Regulator of G-protein signaling 7 (Rgs7), Rattus norvegicus

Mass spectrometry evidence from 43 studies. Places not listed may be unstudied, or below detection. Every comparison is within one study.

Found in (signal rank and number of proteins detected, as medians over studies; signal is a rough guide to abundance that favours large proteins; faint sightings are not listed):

  frontal cortex — #550 of 5800 (2 studies, 400 to 700)
  medial prefrontal cortex — #510 of 4500 (1 study)
  nucleus accumbens — #670 of 5900 (2 studies, 500 to 840)
  cerebellum molecular layer — #670 of 5100 (1 study)
  medial amygdala — #750 of 4500 (1 study)
  neocortex — #660 of 3300 (1 study)
  hippocampus — #820 of 4400 (9 studies, middle half 780 to 1000)
  cerebellar white matter — #990 of 4900 (1 study)
  spinal cord — #1100 of 5500 (4 studies, 930 to 2200)
  cerebral cortex — #1100 of 3900 (1 study)
  visual cortex — #810 of 1900 (1 study)
  brain — #1000 of 3200 (9 studies, middle half 790 to 1200)
  cortical neurons — #1600 of 4700 (1 study)
  lateral septum — #1500 of 3800 (1 study)
  neurointermediate lobe of pituitary — #2700 of 7400 (2 studies, 1800 to 3600)
  cultured neuronal cells — #2700 of 6300 (1 study)
  heart — #2800 of 5500 (2 studies, 2500 to 3100)
  INS-1E cells — #5100 of 10000 (1 study)

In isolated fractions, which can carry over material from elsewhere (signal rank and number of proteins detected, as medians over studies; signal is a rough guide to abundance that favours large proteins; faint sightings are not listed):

  frontal cortex, synaptosomes — #600 of 6700 (1 study)
  cultured neurons, membranes — #610 of 2300 (1 study)
  hippocampus, synaptoneurosomes — #790 of 3800 (1 study)
  striatum, membranes — #630 of 2400 (1 study)
  INS-1E cells, nucleus — #2100 of 9300 (1 study)

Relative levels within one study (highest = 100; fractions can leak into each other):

  brain 100, lung 8
  fractions of INS-1E cells: nucleus 100, whole 19, membranes 17, cytoplasm 10

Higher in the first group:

  rat PC12 cells (total cell lysate) | ATG5 knockout vs wild type | 1.9-fold (n=3)

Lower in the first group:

  lung tissue of rats | 6 h after oleic acid vs before treatment | 1.5-fold (n=3)

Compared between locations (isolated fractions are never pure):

  Rattus norvegicus brain | synaptic vesicle fraction vs synaptosome fraction | 5.5-fold lower (n=3)
  Rattus norvegicus | brain vs liver | quantified only in brain (n=3)
  Rattus norvegicus INS-1E cells | cytoplasm vs total lysate | 2.2-fold lower (n=3)
  Rattus norvegicus INS-1E cells | nucleus vs total lysate | 5-fold higher (n=3)
  Rattus norvegicus | liver vs brain | quantified only in brain (n=8, technical repeats)